== ZMO1415 (Scaffold protein Nfu/NifU) in Zymomonas mobilis ==

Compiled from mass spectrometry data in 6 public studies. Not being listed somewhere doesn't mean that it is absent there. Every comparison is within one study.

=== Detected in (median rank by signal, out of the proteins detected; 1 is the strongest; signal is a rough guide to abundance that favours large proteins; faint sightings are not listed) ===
  cultured cells [no. 580 of 1500 (6 studies, 410 to 740)]

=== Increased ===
  cellobiose-adapted growth vs glucose growth, in cell pellets of Zymomonas mobilis ZM4 expressing Caulobacter crescentus glycosyl hydrolase GH3: 1.9-fold (n=3)
  0.8 M ethanol vs untreated minimal medium, in Zymomonas mobilis ZM4 cultures grown anaerobically: 1.6-fold (n=3)
  0.15 M isobutanol vs untreated minimal medium, in Zymomonas mobilis ZM4 cultures grown anaerobically: 1.7-fold (n=4)